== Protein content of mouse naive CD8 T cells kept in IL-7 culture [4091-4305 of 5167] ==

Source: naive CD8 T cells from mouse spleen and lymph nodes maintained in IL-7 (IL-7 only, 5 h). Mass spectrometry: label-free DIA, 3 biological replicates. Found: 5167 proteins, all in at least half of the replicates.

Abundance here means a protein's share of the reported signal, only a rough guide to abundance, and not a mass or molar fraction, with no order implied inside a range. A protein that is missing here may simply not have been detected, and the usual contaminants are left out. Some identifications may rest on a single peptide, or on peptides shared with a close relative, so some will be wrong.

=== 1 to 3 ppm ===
  Abhd14b Putative protein-lysine deacylase ABHD14B [Q8VCR7]
  Abitram Protein Abitram [Q80ZQ9]
  Acot8 Acyl-coenzyme A thioesterase 8 [P58137]
  Aftph Aftiphilin [Q80WT5]
  Agap3 Arf-GAP with GTPase, ANK repeat and PH domain-containing protein 3 [Q8VHH5]
  Ahdc1 Transcription factor Gibbin [Q6PAL7]
  Alg3 Dol-P-Man:Man(5)GlcNAc(2)-PP-Dol alpha-1,3-mannosyltransferase [Q8K2A8]
  Ampd3 AMP deaminase 3 [O08739]
  Anapc4 Anaphase-promoting complex subunit 4 [Q91W96]
  Ankmy2 Ankyrin repeat and MYND domain-containing protein 2 [Q3TPE9]
  Ankrd17 Ankyrin repeat domain-containing protein 17 [Q99NH0]
  Ankrd54 Ankyrin repeat domain-containing protein 54 [Q91WK7]
  Ap1s1 AP-1 complex subunit sigma-1A [P61967]
  Arid5a AT-rich interactive domain-containing protein 5A [Q3U108]
  Asah1 Acid ceramidase [Q9WV54]
  Atp6v1d V-type proton ATPase subunit D [P57746]
  Bcs1l Mitochondrial chaperone BCS1 [Q9CZP5]
  Birc2 Baculoviral IAP repeat-containing protein 2 [Q62210]
  Cab39l Calcium-binding protein 39-like [Q9DB16]
  Cabin1 Calcineurin-binding protein 1 [G3X8Q1]
  Cactin Splicing factor Cactin [Q9CS00]
  Casc3 Protein CASC3 [Q8K3W3]
  Ccnl2 Cyclin-L2 [Q9JJA7]
  Cdk5 Cyclin-dependent kinase 5 [P49615]
  Cdyl Chromodomain Y-like protein [Q9WTK2]
  Chkb Choline/ethanolamine kinase [O55229]
  Chp1 Calcineurin B homologous protein 1 [P61022]
  Clasp1 CLIP-associating protein 1 [Q80TV8]
  Clec16a Protein CLEC16A [Q80U30]
  Clip2 CAP-Gly domain-containing linker protein 2 [Q9Z0H8]
  Cmc1 COX assembly mitochondrial protein homolog [Q9CPZ8]
  Cnst Consortin [Q8CBC4]
  Cog8 Conserved oligomeric Golgi complex subunit 8 [Q9JJA2]
  Commd3 COMM domain-containing protein 3 [Q63829]
  Crybg1 Crystallin beta-gamma domain-containing 1 [A0A0G2JG52]
  Ctu1 Cytoplasmic tRNA 2-thiolation protein 1 [Q99J10]
  Dapp1 Dual adapter for phosphotyrosine and 3-phosphotyrosine and 3-phosphoinositide [Q9QXT1]
  Dennd1a DENN domain-containing protein 1A [Q8K382]
  Dgat1 Diacylglycerol O-acyltransferase 1 [Q9Z2A7]
  Dhrs7b Dehydrogenase/reductase SDR family member 7B [Q99J47]
  Dis3l DIS3-like exonuclease 1 [Q8C0S1]
  Dlg1 Disks large homolog 1 [Q811D0]
  Dnajc21 DnaJ homolog subfamily C member 21 [E9Q8D0]
  Dynlrb1 Dynein light chain roadblock-type 1 [P62627]
  Dynlt1 Dynein light chain Tctex-type 1 [P51807]
  Ears2 Nondiscriminating glutamyl-tRNA synthetase EARS2, mitochondrial [Q9CXJ1]
  Echdc1 Ethylmalonyl-CoA decarboxylase [Q9D9V3]
  Ehmt2 Histone-lysine N-methyltransferase EHMT2 [Q9Z148]
  Eif1ax Eukaryotic translation initiation factor 1A, X-chromosomal [Q8BMJ3]
  Eif2ak2 Interferon-induced, double-stranded RNA-activated protein kinase [Q03963]
  Eif4ebp2 Eukaryotic translation initiation factor 4E-binding protein 2 [P70445]
  Elf4 ETS-related transcription factor Elf-4 [Q9Z2U4]
  Ell RNA polymerase II elongation factor ELL [O08856]
  Ergic1 Endoplasmic reticulum-Golgi intermediate compartment protein 1 [Q9DC16]
  Ergic3 Endoplasmic reticulum-Golgi intermediate compartment protein 3 [Q9CQE7]
  Evi2b Protein EVI2B [Q8VD58]
  Exoc3 Exocyst complex component 3 [Q6KAR6]
  Fadd FAS-associated death domain protein [Q61160]
  Fam169b Protein FAM169B [Q8CHT6]
  Fam210a Protein FAM210A [Q8BGY7]
  Fam76a Protein FAM76A [Q922G2]
  Fbln1 Fibulin-1 [Q08879]
  Fdx1 Adrenodoxin, mitochondrial [P46656]
  Fmo5 Flavin-containing monooxygenase 5 [P97872]
  Fyttd1 UAP56-interacting factor [Q91Z49]
  Gcc1 GRIP and coiled-coil domain-containing protein 1 [Q9D4H2]
  Gigyf1 GRB10-interacting GYF protein 1 [Q99MR1]
  Gk Glycerol kinase [Q64516]
  Gnpat Dihydroxyacetone phosphate acyltransferase [P98192]
  Golga4 Golgin subfamily A member 4 [Q91VW5]
  Golph3 Golgi phosphoprotein 3 [Q9CRA5]
  Gpatch1 G patch domain-containing protein 1 [Q9DBM1]
  Haus7 HAUS augmin-like complex subunit 7 [Q8BKT8]
  Heatr3 HEAT repeat-containing protein 3 [Q8BQM4]
  Htatip2 Protein HTATIP2 [Q9Z2G9]
  Il21r Interleukin-21 receptor [Q9JHX3]
  Ing1 Inhibitor of growth protein 1 [Q9QXV3]
  Inpp4a Inositol polyphosphate-4-phosphatase type I A [Q9EPW0]
  Ipo8 Importin-8 [Q7TMY7]
  Itga6 Integrin alpha-6 [Q61739]
  Ivns1abp Influenza virus NS1A-binding protein homolog [Q920Q8]
  Jak3 Tyrosine-protein kinase JAK3 [Q62137]
  Kgd4 Alpha-ketoglutarate dehydrogenase component 4 [Q9CQX8]
  Kif13b Kinesin family member 13B [A0A286YCV9]
  Kif3b Kinesin-like protein KIF3B [Q61771]
  Klf16 Krueppel-like factor 16 [P58334]
  Kmo Kynurenine 3-monooxygenase [Q91WN4]
  Kmt2d Histone-lysine N-methyltransferase 2D [Q6PDK2]
  Kmt5c Histone-lysine N-methyltransferase KMT5C [Q6Q783]
  Kras GTPase KRas [P32883]
  Lancl2 LanC-like protein 2 [Q9JJK2]
  Lfng Beta-1,3-N-acetylglucosaminyltransferase lunatic fringe [O09010]
  Lsg1 Large subunit GTPase 1 homolog [Q3UM18]
  Lyrm4 LYR motif-containing protein 4 [Q8K215]
  Mad2l1bp MAD2L1-binding protein [Q9DCX1]
  Man1a2 Mannosyl-oligosaccharide 1,2-alpha-mannosidase IB [P39098]
  Map2k7 Dual specificity mitogen-activated protein kinase kinase 7 [Q8CE90]
  Map3k3 Mitogen-activated protein kinase kinase kinase 3 [Q61084]
  Mapk9 Mitogen-activated protein kinase 9 [Q9WTU6]
  Mbtd1 MBT domain-containing protein 1 [Q6P5G3]
  Mfsd1 Lysosomal dipeptide transporter MFSD1 [Q9DC37]
  Mfsd6 Major facilitator superfamily domain-containing protein 6 [Q8CBH5]
  Mief1 Mitochondrial dynamics protein MID51 [Q8BGV8]
  Mki67 Proliferation marker protein Ki-67 [E9PVX6]
  Mkln1 Muskelin [O89050]
  Mnat1 CDK-activating kinase assembly factor MAT1 [P51949]
  Morc2a ATPase MORC2A [Q69ZX6]
  Mrpl24 Large ribosomal subunit protein uL24m [Q9CQ06]
  Mrpl28 Large ribosomal subunit protein bL28m [Q9D1B9]
  Mrps10 Small ribosomal subunit protein uS10m [Q80ZK0]
  Mrps23 Small ribosomal subunit protein mS23 [Q8VE22]
  Mrtfb Myocardin-related transcription factor B [P59759]
  Naa40 N-alpha-acetyltransferase 40 [Q8VE10]
  Nabp1 SOSS complex subunit B2 [Q8BGW5]
  Nacc1 Nucleus accumbens-associated protein 1 [Q7TSZ8]
  Nadk2 NAD kinase 2, mitochondrial [Q8C5H8]
  Nccrp1 F-box only protein 50 [G3X9C2]
  Ndufaf1 Complex I intermediate-associated protein 30, mitochondrial [Q9CWX2]
  Nfx1 Transcriptional repressor NF-X1 [B1AY10]
  Nmral1 NmrA-like family domain-containing protein 1 [Q8K2T1]
  Noc4l Nucleolar complex protein 4 homolog [Q8BHY2]
  Nsmce4a Non-structural maintenance of chromosomes element 4 [G3XA30]
  Nsun6 tRNA (cytosine(72)-C(5))-methyltransferase NSUN6 [Q7TS68]
  Nucb2 Nucleobindin-2 [P81117]
  Ormdl1 ORM1-like protein 1 [Q921I0]
  Osbpl2 Oxysterol-binding protein-related protein 2 [Q8BX94]
  Osbpl5 Oxysterol-binding protein-related protein 5 [Q9ER64]
  Otud7b OTU domain-containing protein 7B [B2RUR8]
  Parp4 Protein mono-ADP-ribosyltransferase PARP4 [E9PYK3]
  Pdzd8 PDZ domain-containing protein 8 [B9EJ80]
  Pelo Protein pelota homolog [Q80X73]
  Phax Phosphorylated adapter RNA export protein [Q9JJT9]
  Pigu GPI-anchor transamidase component PIGU [Q8K358]
  Pinx1 PIN2/TERF1-interacting telomerase inhibitor 1 [Q9CZX5]
  Plekha1 Pleckstrin homology domain-containing family A member 1 [Q8BUL6]
  Praf2 PRA1 family protein 2 [Q9JIG8]
  Prkaca cAMP-dependent protein kinase catalytic subunit alpha [P05132]
  Ptpn23 Tyrosine-protein phosphatase non-receptor type 23 [Q6PB44]
  Pum1 Pumilio homolog 1 [Q80U78]
  Pus3 tRNA pseudouridine(38/39) synthase [Q9JI38]
  Qtrt2 Queuine tRNA-ribosyltransferase accessory subunit 2 [B8ZXI1]
  Rab9a Ras-related protein Rab-9A [Q9R0M6]
  Ralbp1 RalA-binding protein 1 [Q62172]
  Rapgef1 Rap guanine nucleotide exchange factor (GEF) 1 [A0A5F8MPI9]
  Rassf1 Ras association domain-containing protein 1 [Q99MK9]
  Rbbp9 Serine hydrolase RBBP9 [O88851]
  Rbm12b2 RNA-binding protein 12B-B [Q66JV4]
  Rfx5 DNA-binding protein Rfx5 [Q9JL61]
  Rgs19 Regulator of G-protein signaling 19 [Q9CX84]
  Rint1 RAD50-interacting protein 1 [Q8BZ36]
  Rmdn3 Regulator of microtubule dynamics protein 3 [Q3UJU9]
  Rnf214 RING finger protein 214 [Q8BFU3]
  Rnf7 RING-box protein 2 [Q9WTZ1]
  Rnpc3 RNA-binding region-containing protein 3 [Q3UZ01]
  Rpusd4 Pseudouridylate synthase RPUSD4, mitochondrial [Q9CWX4]
  Rwdd4 RWD domain-containing protein 4 [Q9CPR1]
  Samd9l Sterile alpha motif domain-containing protein 9-like [Q69Z37]
  Sec11c Signal peptidase complex catalytic subunit SEC11C [Q9D8V7]
  Sh2d2a SH2 domain-containing protein 2A [Q9QXK9]
  Shc1 SHC-transforming protein 1 [P98083]
  Sirt5 NAD-dependent protein deacylase sirtuin-5, mitochondrial [Q8K2C6]
  Slbp Histone RNA hairpin-binding protein [P97440]
  Slc27a4 Long-chain fatty acid transport protein 4 [Q91VE0]
  Slc37a4 Solute carrier family 37 (glucose-6-phosphate transporter), member 4 [A0A1L1SUI3]
  Smyd5 Protein-lysine N-trimethyltransferase SMYD5 [Q3TYX3]
  Spast Spastin [Q9QYY8]
  Sphk2 Sphingosine kinase 2 [Q9JIA7]
  Srd5a3 Polyprenal reductase [Q9WUP4]
  Sts Steryl-sulfatase [P50427]
  Syap1 Synapse-associated protein 1 [Q9D5V6]
  Sytl1 Synaptotagmin-like protein 1 [Q99N80]
  Syvn1 E3 ubiquitin-protein ligase synoviolin [Q9DBY1]
  Taf2 Transcription initiation factor TFIID subunit 2 [Q8C176]
  Taf3 Transcription initiation factor TFIID subunit 3 [Q5HZG4]
  Taf7 Transcription initiation factor TFIID subunit 7 [Q9R1C0]
  Tatdn2 TatD DNase domain-containing 2 [B7ZNL9]
  Tbcc Tubulin-specific chaperone C [Q8VCN9]
  Tbp TATA-box-binding protein [P29037]
  Tdp2 Tyrosyl-DNA phosphodiesterase 2 [Q9JJX7]
  Tgfb1 Transforming growth factor beta-1 proprotein [P04202]
  Tgfbr2 TGF-beta receptor type-2 [Q62312]
  Thap11 THAP domain-containing protein 11 [Q9JJD0]
  Thbs1 Thrombospondin-1 [P35441]
  Timm21 Mitochondrial import inner membrane translocase subunit Tim21 [Q8CCM6]
  Tle5 TLE family member 5 [P63002]
  Tlk2 Serine/threonine-protein kinase tousled-like 2 [O55047]
  Tmem120a Transmembrane protein 120A [Q8C1E7]
  Tmem14c Transmembrane protein 14C [Q9CQN6]
  Tmem165 Putative divalent cation/proton antiporter TMEM165 [P52875]
  Tom1 Target of Myb1 membrane trafficking protein [O88746]
  Tpcn1 Two pore calcium channel protein 1 [Q9EQJ0]
  Trappc10 Trafficking protein particle complex subunit 10 [Q3TLI0]
  Trappc5 Trafficking protein particle complex subunit 5 [Q9CQA1]
  Trmt61a tRNA (adenine(58)-N(1))-methyltransferase catalytic subunit TRMT61A [Q80XC2]
  Tsc22d2 TSC22 domain family protein 2 [E9Q7M2]
  Tspan14 Tetraspanin-14 [Q8QZY6]
  Tspyl1 Testis-specific Y-encoded-like protein 1 [O88852]
  Ttc33 Tetratricopeptide repeat protein 33 [Q9D6K7]
  Ube2o (E3-independent) E2 ubiquitin-conjugating enzyme UBE2O [Q6ZPJ3]
  Ube2q1 Ubiquitin-conjugating enzyme E2 Q1 [Q7TSS2]
  Unc119b Protein unc-119 homolog B [Q8C4B4]
  Upf3b UPF3 regulator of nonsense transcripts homolog B (yeast) [Q3ULL6]
  Use1 Vesicle transport protein USE1 [Q9CQ56]
  Usp28 Ubiquitin carboxyl-terminal hydrolase 28 [Q5I043]
  Uvssa UV-stimulated scaffold protein A [Q9D479]
  Vps33a Vacuolar protein sorting-associated protein 33A [Q9D2N9]
  Xpo6 Exportin-6 [Q924Z6]
  Xpot Exportin-T [Q9CRT8]
  Ypel5 Protein yippee-like 5 [P62700]
  Zbtb8os Protein archease [Q505B7]
  Zmiz1 Zinc finger MIZ domain-containing protein 1 [Q6P1E1]
  Znf280c Zinc finger protein 280C [Q6P3Y5]
  Znf330 Zinc finger protein 330 [Q922H9]
  Znf511 Zinc finger protein 511 [Q6P0X2]
  Zscan21 Zinc finger and SCAN domain-containing protein 21 [Q07231]